Title: Coenzyme Q and dolichols in human urine from surgical patients with normal liver histology

Urine was collected from Foley catheters during routine surgery in adults whose liver biopsies were histologically normal. Coenzyme Q, the electron carrier of the mitochondrial respiratory chain, and dolichols, the long polyisoprenoid lipids that carry sugars for protein glycosylation, were measured by targeted mass spectrometry.

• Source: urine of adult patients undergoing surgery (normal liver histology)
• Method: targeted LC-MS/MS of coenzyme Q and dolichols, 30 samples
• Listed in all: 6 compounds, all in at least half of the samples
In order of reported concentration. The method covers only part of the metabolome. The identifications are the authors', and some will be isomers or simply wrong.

rank	metabolite
1	Coenzyme Q10
2	Dolichol-19
3	Dolichol-18
4	Dolichol-20
5	Coenzyme Q9
6	Dolichol-17

Coenzyme Q10 far exceeds Coenzyme Q9, as expected in humans, whose main form has ten isoprene units. Among the dolichols, the 19-unit species ranks highest, followed by the 18- and 20-unit forms, which fits the typical human length distribution.